== bckd-1A, 2-oxoisovalerate dehydrogenase subunit alpha, mitochondrial, Caenorhabditis elegans ==

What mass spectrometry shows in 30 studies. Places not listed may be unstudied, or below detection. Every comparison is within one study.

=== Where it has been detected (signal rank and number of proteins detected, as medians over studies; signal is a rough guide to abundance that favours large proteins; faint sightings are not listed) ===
  intestine; no. 200 of 2100 (1 study)
  whole animal; no. 410 of 4700 (4 studies, 290 to 550)
  whole body; no. 450 of 5100 (9 studies, middle half 370 to 530)
  L4 larva; no. 410 of 3800 (2 studies, 400 to 410)
  young adult; no. 460 of 4900 (3 studies, 430 to 750)
  gravid adult; no. 390 of 3400 (1 study)
  whole organism; no. 510 of 4100 (6 studies, 460 to 640)
  adult worm; no. 700 of 2100 (1 study)
  whole worm; no. 680 of 1400 (1 study)
  gonad; no. 1000 of 2500 (1 study)
  embryo; no. 1100 of 1900 (1 study)

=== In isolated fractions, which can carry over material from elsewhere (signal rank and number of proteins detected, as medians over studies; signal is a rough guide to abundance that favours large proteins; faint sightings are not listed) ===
  whole-animal lysate, insoluble fraction; no. 380 of 2700 (1 study)
  whole-animal lysate, soluble fraction; no. 500 of 4000 (1 study)
  whole animal, insoluble fraction; no. 500 of 3900 (1 study)
  L4 larva, mitochondria; no. 1100 of 5900 (1 study)
  whole animal, polysomes; no. 850 of 2900 (1 study)

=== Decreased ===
  insoluble protein aggregates from Caenorhabditis elegans; day 6 vs day 0, wild type: 1.8-fold (n=3)
  whole adult C. elegans worms; day 5 vs day 1 of adulthood, wild type: 1.7-fold (n=4)
  whole adult C. elegans worms; day 15 vs day 1 of adulthood, wild type: 1.6-fold (n=4)

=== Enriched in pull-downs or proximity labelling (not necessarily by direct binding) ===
  immunoprecipitates from wild-type Caenorhabditis elegans at day 5 of adulthood; anti-Lys48-linked polyubiquitin IP vs anti-FLAG control IP: 4.2-fold (n=3)

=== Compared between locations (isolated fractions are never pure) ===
  Caenorhabditis elegans; gonad vs intestine, single-worm tissue: 13-fold lower (n=6)
  Caenorhabditis elegans; gonad vs intestine, tissue pooled from five worms: 18-fold lower (n=4)
  Caenorhabditis elegans; gonad vs intestine: 20-fold lower (n=3)